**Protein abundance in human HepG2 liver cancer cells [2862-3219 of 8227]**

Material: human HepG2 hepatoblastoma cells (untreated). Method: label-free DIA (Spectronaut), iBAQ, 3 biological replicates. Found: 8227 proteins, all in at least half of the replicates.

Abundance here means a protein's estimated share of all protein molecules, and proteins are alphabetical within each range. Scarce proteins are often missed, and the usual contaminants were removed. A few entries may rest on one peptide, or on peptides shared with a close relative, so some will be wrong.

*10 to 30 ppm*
AARS2 (Alanine--tRNA ligase, mitochondrial) [Q5JTZ9]; AARSD1 (Alanyl-tRNA editing protein Aarsd1) [Q9BTE6]; ABCB1 (ATP-dependent translocase ABCB1) [P08183]; ABCD1 (ATP-binding cassette sub-family D member 1) [P33897]; ABHD17B (Alpha/beta hydrolase domain-containing protein 17B) [Q5VST6]; ABLIM1 (Actin-binding LIM protein 1) [O14639]; ABRAXAS2 (BRISC complex subunit Abraxas 2) [Q15018]; ACYP2 (Acylphosphatase-2) [P14621]; AGPS (Alkyldihydroxyacetonephosphate synthase, peroxisomal) [O00116]; AGTRAP (Type-1 angiotensin II receptor-associated protein) [Q6RW13]; AGXT (Alanine--glyoxylate aminotransferase) [P21549]; AIDA (Axin interactor, dorsalization-associated protein) [Q96BJ3]; AKAP12 (A-kinase anchor protein 12) [Q02952]; AMT (Aminomethyltransferase, mitochondrial) [P48728]; ANKHD1 (Ankyrin repeat and KH domain-containing protein 1) [Q8IWZ3]; AQR (RNA helicase aquarius) [O60306]; ARHGEF2 (Rho guanine nucleotide exchange factor 2) [Q92974]; ARL6IP1 (ADP-ribosylation factor-like protein 6-interacting protein 1) [Q15041]; ARMCX3 (Armadillo repeat-containing X-linked protein 3) [Q9UH62]; ATG4B (Cysteine protease ATG4B) [Q9Y4P1]; ATP13A1 (Endoplasmic reticulum transmembrane helix translocase) [Q9HD20]; ATP6AP2 (Renin receptor) [O75787]; ATP6V1F (V-type proton ATPase subunit F) [Q16864]; BABAM2 (BRISC and BRCA1-A complex member 2) [Q9NXR7]; BAG3 (BAG family molecular chaperone regulator 3) [O95817]; BAZ1B (Tyrosine-protein kinase BAZ1B) [Q9UIG0].
BCS1L (Mitochondrial chaperone BCS1) [Q9Y276]; BDH1 (D-beta-hydroxybutyrate dehydrogenase, mitochondrial) [Q02338]; BPNT2 (Golgi-resident adenosine 3',5'-bisphosphate 3'-phosphatase) [Q9NX62]; BRD4 (Bromodomain-containing protein 4) [O60885]; BRI3BP (BRI3-binding protein) [Q8WY22]; BUD23 (18S rRNA (guanine-N(7))-methyltransferase) [O43709]; C11orf68 (UPF0696 protein C11orf68) [Q9H3H3]; C19orf53 (Leydig cell tumor 10 kDa protein homolog) [Q9UNZ5]; C2orf49 (Ashwin) [Q9BVC5]; C9orf78 (Splicing factor C9orf78) [Q9NZ63]; CA5A (Carbonic anhydrase 5A, mitochondrial) [P35218]; CCDC137 (Coiled-coil domain-containing protein 137) [Q6PK04]; CCDC22 (Coiled-coil domain-containing protein 22) [O60826]; CCDC43 (Coiled-coil domain-containing protein 43) [Q96MW1]; CCDC51 (Mitochondrial potassium channel) [Q96ER9]; CCDC59 (Thyroid transcription factor 1-associated protein 26) [Q9P031]; CCL20 (C-C motif chemokine 20) [P78556]; CD46 (Membrane cofactor protein) [P15529]; CDH2 (Cadherin-2) [P19022]; CDIPT (CDP-diacylglycerol--inositol 3-phosphatidyltransferase) [O14735]; CDK4 (Cyclin-dependent kinase 4) [P11802]; CDK5 (Cyclin-dependent kinase 5) [Q00535]; CDS2 (Phosphatidate cytidylyltransferase 2) [O95674]; CEACAM1 (Cell adhesion molecule CEACAM1) [P13688]; CHD1L (Chromodomain-helicase-DNA-binding protein 1-like) [Q86WJ1]; CHID1 (Chitinase domain-containing protein 1) [Q9BWS9].
CIAO2A (Cytosolic iron-sulfur assembly component 2A) [Q9H5X1]; CLPTM1 (Putative lipid scramblase CLPTM1) [O96005]; CNIH4 (Protein cornichon homolog 4) [Q9P003]; CNOT3 (CCR4-NOT transcription complex subunit 3) [O75175]; COBLL1 (Cordon-bleu protein-like 1) [Q53SF7]; COG1 (Conserved oligomeric Golgi complex subunit 1) [Q8WTW3]; COG7 (Conserved oligomeric Golgi complex subunit 7) [P83436]; COMMD2 (COMM domain-containing protein 2) [Q86X83]; COPS7A (COP9 signalosome complex subunit 7a) [Q9UBW8]; COQ5 (2-methoxy-6-polyprenyl-1,4-benzoquinol methylase, mitochondrial) [Q5HYK3]; COX19 (Cytochrome c oxidase assembly protein COX19) [Q49B96]; CPNE8 (Copine-8) [Q86YQ8]; CPQ (Carboxypeptidase Q) [Q9Y646]; CPSF2 (Cleavage and polyadenylation specificity factor subunit 2) [Q9P2I0]; CPSF4 (Cleavage and polyadenylation specificity factor subunit 4) [O95639]; CUL2 (Cullin-2) [Q13617]; CUL5 (Cullin-5) [Q93034]; CUTC (Copper homeostasis protein cutC homolog) [Q9NTM9]; CYBA (Cytochrome b-245 light chain) [P13498]; D2HGDH (D-2-hydroxyglutarate dehydrogenase, mitochondrial) [Q8N465]; DBT (Lipoamide acyltransferase component of branched-chain alpha-keto acid dehydrogenase complex, mitochondrial) [P11182]; DCAF16 (DDB1- and CUL4-associated factor 16) [Q9NXF7]; DCAKD (Dephospho-CoA kinase domain-containing protein) [Q8WVC6]; DCTN6 (Dynactin subunit 6) [O00399]; DCUN1D1 (DCN1-like protein 1) [Q96GG9]; DDX10 (Probable ATP-dependent RNA helicase DDX10) [Q13206].
DHRS7 (Dehydrogenase/reductase SDR family member 7) [Q9Y394]; DHRS7B (Dehydrogenase/reductase SDR family member 7B) [Q6IAN0]; DHX37 (Probable ATP-dependent RNA helicase DHX37) [Q8IY37]; DHX8 (ATP-dependent RNA helicase DHX8) [Q14562]; DIP2B (Disco-interacting protein 2 homolog B) [Q9P265]; DIS3L2 (DIS3-like exonuclease 2) [Q8IYB7]; DMAC1 (Distal membrane-arm assembly complex protein 1) [Q96GE9]; DPP9 (Dipeptidyl peptidase 9) [Q86TI2]; DSG2 (Desmoglein-2) [Q14126]; DUS3L (tRNA-dihydrouridine(47) synthase [NAD(P)(+)]-like) [Q96G46]; DUSP22 (Dual specificity protein phosphatase 22) [Q9NRW4]; EIF2S3B (Eukaryotic translation initiation factor 2 subunit 3B) [Q2VIR3]; EMC8 (ER membrane protein complex subunit 8) [O43402]; ENO3 (Beta-enolase) [P13929]; EPB41 (Protein 4.1) [P11171]; EPCAM (Epithelial cell adhesion molecule) [P16422]; EPHX2 (Bifunctional epoxide hydrolase 2) [P34913]; EPPK1 (Epiplakin) [P58107]; EPS8 (Epidermal growth factor receptor kinase substrate 8) [Q12929]; ERLEC1 (Endoplasmic reticulum lectin 1) [Q96DZ1]; FAM120A (Constitutive coactivator of PPAR-gamma-like protein 1) [Q9NZB2]; FBLIM1 (Filamin-binding LIM protein 1) [Q8WUP2]; FBXO7 (F-box only protein 7) [Q9Y3I1]; FERMT1 (Fermitin family homolog 1) [Q9BQL6]; FITM2 (Acyl-coenzyme A diphosphatase FITM2) [Q8N6M3]; FLYWCH2 (FLYWCH family member 2) [Q96CP2].
FMC1 (Protein FMC1 homolog) [Q96HJ9]; FMNL2 (Formin-like protein 2) [Q96PY5]; FNDC3B (Fibronectin type III domain-containing protein 3B) [Q53EP0]; FNTA (Protein farnesyltransferase/geranylgeranyltransferase type-1 subunit alpha) [P49354]; FUCA2 (Plasma alpha-L-fucosidase) [Q9BTY2]; GABPA (GA-binding protein alpha chain) [Q06546]; GALNT1 (Polypeptide N-acetylgalactosaminyltransferase 1) [Q10472]; GATAD2A (Transcriptional repressor p66-alpha) [Q86YP4]; GEMIN6 (Gem-associated protein 6) [Q8WXD5]; GGCX (Vitamin K-dependent gamma-carboxylase) [P38435]; GIGYF2 (GRB10-interacting GYF protein 2) [Q6Y7W6]; GIPC2 (PDZ domain-containing protein GIPC2) [Q8TF65]; GLYR1 (Cytokine-like nuclear factor N-PAC) [Q49A26]; GNE (Bifunctional UDP-N-acetylglucosamine 2-epimerase/N-acetylmannosamine kinase) [Q9Y223]; GNG5 (Guanine nucleotide-binding protein G(I)/G(S)/G(O) subunit gamma-5) [P63218]; GSPT2 (Eukaryotic peptide chain release factor GTP-binding subunit ERF3B) [Q8IYD1]; GTF3C1 (General transcription factor 3C polypeptide 1) [Q12789]; GTF3C3 (General transcription factor 3C polypeptide 3) [Q9Y5Q9]; GTPBP10 (GTP-binding protein 10) [A4D1E9]; GUF1 (Translation factor GUF1, mitochondrial) [Q8N442]; HARS2 (Histidine--tRNA ligase, mitochondrial) [P49590]; HAX1 (HCLS1-associated protein X-1) [O00165]; HEATR1 (HEAT repeat-containing protein 1) [Q9H583]; HECTD1 (E3 ubiquitin-protein ligase HECTD1) [Q9ULT8]; HIKESHI (Protein Hikeshi) [Q53FT3]; HTRA2 (Serine protease HTRA2, mitochondrial) [O43464].
HUWE1 (E3 ubiquitin-protein ligase HUWE1) [Q7Z6Z7]; HYPK (Huntingtin-interacting protein K) [Q9NX55]; IAH1 (Isoamyl acetate-hydrolyzing esterase 1 homolog) [Q2TAA2]; IDH3G (Isocitrate dehydrogenase [NAD] subunit gamma, mitochondrial) [P51553]; IFT25 (Intraflagellar transport protein 25 homolog) [Q9Y547]; IMPDH1 (Inosine-5'-monophosphate dehydrogenase 1) [P20839]; INO80C (INO80 complex subunit C) [Q6PI98]; IRGQ (Immunity-related GTPase family Q protein) [Q8WZA9]; KIAA1143 (Uncharacterized protein KIAA1143) [Q96AT1]; KIAA2013 (Uncharacterized protein KIAA2013) [Q8IYS2]; KIF2A (Kinesin-like protein KIF2A) [O00139]; KIN (DNA/RNA-binding protein KIN17) [O60870]; LARP4B (La-related protein 4B) [Q92615]; LLGL2 (LLGL scribble cell polarity complex component 2) [Q6P1M3]; LRRC1 (Leucine-rich repeat-containing protein 1) [Q9BTT6]; LRRC57 (Leucine-rich repeat-containing protein 57) [Q8N9N7]; LSM14A (Protein LSM14 homolog A) [Q8ND56]; LSM14B (Protein LSM14 homolog B) [Q9BX40]; LSM5 (U6 snRNA-associated Sm-like protein LSm5) [Q9Y4Y9]; M6PR (Cation-dependent mannose-6-phosphate receptor) [P20645]; MAP1B (Microtubule-associated protein 1B) [P46821]; MAP2K6 (Dual specificity mitogen-activated protein kinase kinase 6) [P52564]; MARS2 (Methionine--tRNA ligase, mitochondrial) [Q96GW9]; MBD3 (Methyl-CpG-binding domain protein 3) [O95983]; MCMBP (Mini-chromosome maintenance complex-binding protein) [Q9BTE3]; MCU (Calcium uniporter protein, mitochondrial) [Q8NE86].
MEAK7 (MTOR-associated protein MEAK7) [Q6P9B6]; MED20 (Mediator of RNA polymerase II transcription subunit 20) [Q9H944]; MFN2 (Mitofusin-2) [O95140]; MGAT2 (Alpha-1,6-mannosyl-glycoprotein 2-beta-N-acetylglucosaminyltransferase) [Q10469]; MICOS10 (MICOS complex subunit MIC10) [Q5TGZ0]; MMGT1 (ER membrane protein complex subunit 5) [Q8N4V1]; MOCS3 (Adenylyltransferase and sulfurtransferase MOCS3) [O95396]; MRGBP (MRG/MORF4L-binding protein) [Q9NV56]; MRI1 (Methylthioribose-1-phosphate isomerase) [Q9BV20]; MRPS12 (Small ribosomal subunit protein uS12m) [O15235]; MTFR1L (Mitochondrial fission regulator 1-like) [Q9H019]; MYD88 (Myeloid differentiation primary response protein MyD88) [Q99836]; MYO18A (Unconventional myosin-XVIIIa) [Q92614]; MZT2B (Mitotic-spindle organizing protein 2B) [Q6NZ67]; NAA25 (N-alpha-acetyltransferase 25, NatB auxiliary subunit) [Q14CX7]; NAT14 (Probable N-acetyltransferase 14) [Q8WUY8]; NCAPH (Condensin complex subunit 2) [Q15003]; NCBP2AS2 (Protein NCBP2AS2) [Q69YL0]; NCSTN (Nicastrin) [Q92542]; NDUFB2 (NADH dehydrogenase [ubiquinone] 1 beta subcomplex subunit 2, mitochondrial) [O95178]; NECTIN2 (Nectin-2) [Q92692]; NELFCD (Negative elongation factor C/D) [Q8IXH7]; NHERF2 (Na(+)/H(+) exchange regulatory cofactor NHE-RF2) [Q15599]; NMNAT1 (Nicotinamide/nicotinic acid mononucleotide adenylyltransferase 1) [Q9HAN9]; NRBP1 (Nuclear receptor-binding protein) [Q9UHY1]; NRDC (Nardilysin) [O43847].
NRF1 (Nuclear respiratory factor 1) [Q16656]; NT5C3A (Cytosolic 5'-nucleotidase 3A) [Q9H0P0]; NUDT19 (Acyl-coenzyme A diphosphatase NUDT19) [A8MXV4]; NUDT8 (Mitochondrial coenzyme A diphosphatase NUDT8) [Q8WV74]; NUP160 (Nuclear pore complex protein Nup160) [Q12769]; NXT1 (NTF2-related export protein 1) [Q9UKK6]; OARD1 (ADP-ribose glycohydrolase OARD1) [Q9Y530]; ORM1 (Alpha-1-acid glycoprotein 1) [P02763]; OSBPL9 (Oxysterol-binding protein-related protein 9) [Q96SU4]; PAK4 (Serine/threonine-protein kinase PAK 4) [O96013]; PALS2 (Protein PALS2) [Q9NZW5]; PARVA (Alpha-parvin) [Q9NVD7]; PAXBP1 (PAX3- and PAX7-binding protein 1) [Q9Y5B6]; PBXIP1 (Pre-B-cell leukemia transcription factor-interacting protein 1) [Q96AQ6]; PDCD4 (Programmed cell death protein 4) [Q53EL6]; PDE6D (Retinal rod rhodopsin-sensitive cGMP 3',5'-cyclic phosphodiesterase subunit delta) [O43924]; PDPK1 (3-phosphoinositide-dependent protein kinase 1) [O15530]; PDS5A (Sister chromatid cohesion protein PDS5 homolog A) [Q29RF7]; PDZD11 (PDZ domain-containing protein 11) [Q5EBL8]; PDZK1 (Na(+)/H(+) exchange regulatory cofactor NHE-RF3) [Q5T2W1]; PET100 (Protein PET100 homolog, mitochondrial) [P0DJ07]; PFDN5 (Prefoldin subunit 5) [Q99471]; PGPEP1 (Pyroglutamyl-peptidase 1) [Q9NXJ5]; PHF6 (PHD finger protein 6) [Q8IWS0]; PIAS4 (E3 SUMO-protein ligase PIAS4) [Q8N2W9]; PIGK (GPI-anchor transamidase) [Q92643].
PIGT (GPI-anchor transamidase component PIGT) [Q969N2]; PITHD1 (PITH domain-containing protein 1) [Q9GZP4]; PITPNA (Phosphatidylinositol transfer protein alpha isoform) [Q00169]; PKN2 (Serine/threonine-protein kinase N2) [Q16513]; PLA2G15 (Lysosomal phospholipase A and acyltransferase) [Q8NCC3]; PLAA (Phospholipase A-2-activating protein) [Q9Y263]; PM20D2 (Xaa-Arg dipeptidase) [Q8IYS1]; POLR1E (DNA-directed RNA polymerase I subunit RPA49) [Q9GZS1]; POLR1G (DNA-directed RNA polymerase I subunit RPA34) [O15446]; POLR2F (DNA-directed RNA polymerases I, II, and III subunit RPABC2) [P61218]; POP4 (Ribonuclease P protein subunit p29) [O95707]; POP7 (Ribonuclease P protein subunit p20) [O75817]; PPAN (Suppressor of SWI4 1 homolog) [Q9NQ55]; PPM1A (Protein phosphatase 1A) [P35813]; PPM1B (Protein phosphatase 1B) [O75688]; PPM1F (Protein phosphatase 1F) [P49593]; PPP2R1B (Serine/threonine-protein phosphatase 2A 65 kDa regulatory subunit A beta isoform) [P30154]; PPP3CA (Protein phosphatase 3 catalytic subunit alpha) [Q08209]; PPP6R3 (Serine/threonine-protein phosphatase 6 regulatory subunit 3) [Q5H9R7]; PRKAA1 (5'-AMP-activated protein kinase catalytic subunit alpha-1) [Q13131]; PRPF38B (Pre-mRNA-splicing factor 38B) [Q5VTL8]; PRPS1 (Ribose-phosphate pyrophosphokinase 1) [P60891]; PSMD10 (26S proteasome non-ATPase regulatory subunit 10) [O75832]; PSMG3 (Proteasome assembly chaperone 3) [Q9BT73]; PUDP (Pseudouridine-5'-phosphatase) [Q08623]; PURB (Transcriptional regulator protein Pur-beta) [Q96QR8].
PWP1 (Periodic tryptophan protein 1 homolog) [Q13610]; Q6ZSR9 (Uncharacterized protein FLJ45252); QSOX2 (Sulfhydryl oxidase 2) [Q6ZRP7]; QTRT2 (Queuine tRNA-ribosyltransferase accessory subunit 2) [Q9H974]; RAB3GAP1 (Rab3 GTPase-activating protein catalytic subunit) [Q15042]; RAB3GAP2 (Rab3 GTPase-activating protein non-catalytic subunit) [Q9H2M9]; RAB41 (Ras-related protein Rab-41) [Q5JT25]; RAB5B (Ras-related protein Rab-5B) [P61020]; RAB9A (Ras-related protein Rab-9A) [P51151]; RABGGTB (Geranylgeranyl transferase type-2 subunit beta) [P53611]; RABL3 (Rab-like protein 3) [Q5HYI8]; RAD18 (E3 ubiquitin-protein ligase RAD18) [Q9NS91]; RBFOX2 (RNA binding protein fox-1 homolog 2) [O43251]; RBM7 (RNA-binding protein 7) [Q9Y580]; RBMS1 (RNA-binding motif, single-stranded-interacting protein 1) [P29558]; RDH14 (Retinol dehydrogenase 14) [Q9HBH5]; RELL1 (RELT-like protein 1) [Q8IUW5]; RFC1 (Replication factor C subunit 1) [P35251]; RIOX2 (Ribosomal oxygenase 2) [Q8IUF8]; RMI2 (RecQ-mediated genome instability protein 2) [Q96E14]; RNASEH2A (Ribonuclease H2 subunit A) [O75792]; RPF1 (Ribosome production factor 1) [Q9H9Y2]; RRAS2 (Ras-related protein R-Ras2) [P62070]; RRP36 (Ribosomal RNA processing protein 36 homolog) [Q96EU6]; RRP7A (Ribosomal RNA-processing protein 7 homolog A) [Q9Y3A4]; RTF2 (Replication termination factor 2) [Q9BY42].
RWDD4 (RWD domain-containing protein 4) [Q6NW29]; SACM1L (Phosphatidylinositol-3-phosphatase SAC1) [Q9NTJ5]; SCAF8 (SR-related and CTD-associated factor 8) [Q9UPN6]; SCO2 (Protein SCO2 homolog, mitochondrial) [O43819]; SCRIB (Protein scribble homolog) [Q14160]; SCYL1 (N-terminal kinase-like protein) [Q96KG9]; SEC16A (Protein transport protein Sec16A) [O15027]; SEC23B (Protein transport protein Sec23B) [Q15437]; SELP (P-selectin) [P16109]; SENP3 (Sentrin-specific protease 3) [Q9H4L4]; SEPTIN10 (Septin-10) [Q9P0V9]; SFN (14-3-3 protein sigma) [P31947]; SH3BGRL (Adapter SH3BGRL) [O75368]; SH3BP1 (SH3 domain-binding protein 1) [Q9Y3L3]; SH3GLB2 (Endophilin-B2) [Q9NR46]; SKIC2 (Superkiller complex protein 2) [Q15477]; SLC25A12 (Electrogenic aspartate/glutamate antiporter SLC25A12, mitochondrial) [O75746]; SLC30A1 (Proton-coupled zinc antiporter SLC30A1) [Q9Y6M5]; SLC30A7 (Zinc transporter 7) [Q8NEW0]; SLC39A7 (Zinc transporter SLC39A7) [Q92504]; SLC5A6 (Sodium-dependent multivitamin transporter) [Q9Y289]; SLC7A1 (High affinity cationic amino acid transporter 1) [P30825]; SMARCD2 (SWI/SNF-related matrix-associated actin-dependent regulator of chromatin subfamily D member 2) [Q92925]; SMC4 (Structural maintenance of chromosomes protein 4) [Q9NTJ3]; SMPD4 (Sphingomyelin phosphodiesterase 4) [Q9NXE4]; SNAP29 (Synaptosomal-associated protein 29) [O95721].
SNAPIN (SNARE-associated protein Snapin) [O95295]; SNX17 (Sorting nexin-17) [Q15036]; SNX9 (Sorting nexin-9) [Q9Y5X1]; SORT1 (Sortilin) [Q99523]; SPAG9 (C-Jun-amino-terminal kinase-interacting protein 4) [O60271]; SPIRE1 (Protein spire homolog 1) [Q08AE8]; SPOUT1 (28S rRNA (uridine-N(3))-methyltransferase) [Q5T280]; STAMBP (STAM-binding protein) [O95630]; STAU2 (Double-stranded RNA-binding protein Staufen homolog 2) [Q9NUL3]; STK39 (STE20/SPS1-related proline-alanine-rich protein kinase) [Q9UEW8]; STRBP (Spermatid perinuclear RNA-binding protein) [Q96SI9]; STX18 (Syntaxin-18) [Q9P2W9]; STX8 (Syntaxin-8) [Q9UNK0]; STXBP3 (Syntaxin-binding protein 3) [O00186]; SUPV3L1 (ATP-dependent RNA helicase SUPV3L1, mitochondrial) [Q8IYB8]; SURF1 (Surfeit locus protein 1) [Q15526]; SYF2 (Pre-mRNA-splicing factor SYF2) [O95926]; SYMPK (Symplekin) [Q92797]; TAF4B (Transcription initiation factor TFIID subunit 4B) [Q92750]; TAF9 (Transcription initiation factor TFIID subunit 9) [Q16594]; TARS3 (Threonine--tRNA ligase 2, cytoplasmic) [A2RTX5]; TATDN1 (Deoxyribonuclease TATDN1) [Q6P1N9]; TBC1D15 (TBC1 domain family member 15) [Q8TC07]; TBC1D4 (TBC1 domain family member 4) [O60343]; TCEAL4 (Transcription elongation factor A protein-like 4) [Q96EI5]; TEX10 (Testis-expressed protein 10) [Q9NXF1].
TIMM10 (Mitochondrial import inner membrane translocase subunit Tim10) [P62072]; TIMM17B (Mitochondrial import inner membrane translocase subunit Tim17-B) [O60830]; TMEM115 (Transmembrane protein 115) [Q12893]; TMEM160 (Transmembrane protein 160) [Q9NX00]; TMEM223 (Transmembrane protein 223) [A0PJW6]; TMEM263 (Transmembrane protein 263) [Q8WUH6]; TOMM6 (Mitochondrial import receptor subunit TOM6 homolog) [Q96B49]; TPRKB (EKC/KEOPS complex subunit TPRKB) [Q9Y3C4]; TRAPPC6B (Trafficking protein particle complex subunit 6B) [Q86SZ2]; TRIP13 (Pachytene checkpoint protein 2 homolog) [Q15645]; TYMP (Thymidine phosphorylase) [P19971]; UAP1L1 (UDP-N-acetylhexosamine pyrophosphorylase-like protein 1) [Q3KQV9]; UBAP2 (Ubiquitin-associated protein 2) [Q5T6F2]; UBE2T (Ubiquitin-conjugating enzyme E2 T) [Q9NPD8]; UBE3A (Ubiquitin-protein ligase E3A) [Q05086]; UFSP2 (Ufm1-specific protease 2) [Q9NUQ7]; UNC119B (Protein unc-119 homolog B) [A6NIH7]; UQCRH (Cytochrome b-c1 complex subunit 6, mitochondrial) [P07919]; USP11 (Ubiquitin carboxyl-terminal hydrolase 11) [P51784]; UTP25 (U3 small nucleolar RNA-associated protein 25 homolog) [Q68CQ4]; UTP6 (U3 small nucleolar RNA-associated protein 6 homolog) [Q9NYH9]; UXS1 (UDP-glucuronic acid decarboxylase 1) [Q8NBZ7]; VAMP8 (Vesicle-associated membrane protein 8) [Q9BV40]; VMA21 (Vacuolar ATPase assembly integral membrane protein VMA21) [Q3ZAQ7]; VPS33B (Vacuolar protein sorting-associated protein 33B) [Q9H267]; VPS36 (Vacuolar protein-sorting-associated protein 36) [Q86VN1].
VWA8 (von Willebrand factor A domain-containing protein 8) [A3KMH1]; WARS2 (Tryptophan--tRNA ligase, mitochondrial) [Q9UGM6]; WASL (Actin nucleation-promoting factor WASL) [O00401]; WBP2 (WW domain-binding protein 2) [Q969T9]; WDR3 (WD repeat-containing protein 3) [Q9UNX4]; WDR33 (pre-mRNA 3' end processing protein WDR33) [Q9C0J8]; WDR75 (WD repeat-containing protein 75) [Q8IWA0]; WFS1 (Wolframin) [O76024]; XAB2 (Pre-mRNA-splicing factor SYF1) [Q9HCS7]; XPO7 (Exportin-7) [Q9UIA9]; XRCC1 (DNA repair protein XRCC1) [P18887]; YIF1A (Protein YIF1A) [O95070]; YIF1B (Protein YIF1B) [Q5BJH7]; YIPF4 (Protein YIPF4) [Q9BSR8]; YLPM1 (YLP motif-containing protein 1) [P49750]; YME1L1 (ATP-dependent zinc metalloprotease YME1L1) [Q96TA2]; ZCCHC8 (Zinc finger CCHC domain-containing protein 8) [Q6NZY4]; ZNF428 (Zinc finger protein 428) [Q96B54]; ZNF830 (Zinc finger protein 830) [Q96NB3]; ZPR1 (Zinc finger protein ZPR1) [O75312].